# PA14_04160 (Putatitve transcriptional regulator) in Pseudomonas aeruginosa [A0A0H2ZKP7]

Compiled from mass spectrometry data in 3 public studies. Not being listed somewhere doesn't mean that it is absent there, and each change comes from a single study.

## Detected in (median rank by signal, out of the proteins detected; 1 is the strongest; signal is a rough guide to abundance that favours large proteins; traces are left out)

- cultured cells: rank 2100 of 3500 (2 studies, 1800 to 2400)

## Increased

- nutrient-replete growth vs 48 h nitrogen starvation [Pseudomonas aeruginosa UCBPP-PA14 cells in MOPS minimal medium]: 3.4x (n=4)

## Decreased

- 10 µM calprotectin vs untreated [Pseudomonas aeruginosa PA14 cells grown in metal-replete chemically defined medium]: 2.4x (n=5)